Glutaredoxin (NCU01219), Neurospora crassa

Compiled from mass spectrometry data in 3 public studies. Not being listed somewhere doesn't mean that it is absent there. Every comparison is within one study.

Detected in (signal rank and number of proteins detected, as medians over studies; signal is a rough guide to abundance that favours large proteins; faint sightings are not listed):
  cultured cells | no. 550 of 3200 (2 studies, 420 to 690)
  conidia | no. 1300 of 3600 (1 study)
  mycelium | no. 1400 of 3600 (1 study)